Cstf3, Cleavage stimulation factor subunit 3, Rattus norvegicus [F1M4W7]

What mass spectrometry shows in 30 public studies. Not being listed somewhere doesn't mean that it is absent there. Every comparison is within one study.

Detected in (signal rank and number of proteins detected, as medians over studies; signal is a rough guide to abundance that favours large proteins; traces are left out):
  R28 cells  #1200 of 4200 (1 study)
  heart primordium  #1800 of 7200 (1 study)
  primitive heart tube  #2000 of 7100 (1 study)
  oligodendrocyte precursor cells  #1400 of 3400 (1 study)
  testis  #1600 of 4400 (2 studies, 1300 to 1800)
  RCS cells  #1500 of 3400 (1 study)
  ovary  #1300 of 2300 (1 study)
  bone marrow mesenchymal stromal cells  #2400 of 7300 (1 study)
  cultured neuronal cells  #2400 of 6300 (1 study)
  atrial cardiomyocytes  #2000 of 4400 (1 study)
  NR8383 cells  #2400 of 6000 (1 study)
  INS-1E cells  #3200 of 10000 (1 study)
  submandibular gland  #2300 of 4700 (1 study)
  INS-1 cells  #2400 of 5000 (1 study)
  lung  #3100 of 7600 (2 studies, 2300 to 3900)
  cortical neurons  #2500 of 4700 (1 study)
  PC12 cells  #2400 of 3900 (1 study)
  neurointermediate lobe of pituitary  #3300 of 7400 (2 studies, 3100 to 3500)
  astrocytes  #2300 of 3700 (1 study)
  heart left ventricle  #2200 of 3300 (1 study)
  hippocampus  #3500 of 8000 (3 studies, 3200 to 3800)
  kidney  #3600 of 6500 (2 studies, 3300 to 3800)
  heart  #3800 of 6700 (1 study)
  glomerulus  #4300 of 6200 (1 study)

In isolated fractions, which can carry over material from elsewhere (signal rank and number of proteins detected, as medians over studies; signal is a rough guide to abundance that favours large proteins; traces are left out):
  INS-1E cells, nucleus  #800 of 9300 (1 study)
  INS-1E cells, membranes  #2400 of 9300 (1 study)

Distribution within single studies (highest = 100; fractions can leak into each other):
  testis 100, kidney 49, lung 43
  fractions of INS-1E cells: nucleus 100, membranes 15, whole 11, cytoplasm 1

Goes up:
  angiotumoroid (tumor cells plus microvascular fragments) vs tumor cell spheroid, in angiotumoroids of primary rat breast tumor cells co-cultured with adipose-derived microvascular fragments in low-attachment culture vs spheroids of primary rat breast tumor cells grown in low-attachment culture: 1.6× (n=4)

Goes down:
  3 days of differentiation vs undifferentiated myoblasts, in membrane-enriched fraction of rat L6 myoblast cell line differentiated into myotubes: 1.5× (n=3)
  7-day myotubes vs undifferentiated myoblasts, in membrane-enriched fraction of rat L6 myoblast cell line differentiated into myotubes: 1.7× (n=3)

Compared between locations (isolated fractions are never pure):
  cytoplasm vs total lysate, in Rattus norvegicus INS-1E cells: 12× lower (n=3)
  nucleus vs total lysate, in Rattus norvegicus INS-1E cells: 8.9× higher (n=3)
  testis vs kidney, in Rattus norvegicus: 2.1× higher (n=4)

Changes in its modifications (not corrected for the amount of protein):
  S599 phosphorylation (F1M4W7): hyperosmotic stress vs untreated, in differentiated rat L6 myotubes: 5.5× lower (n=3)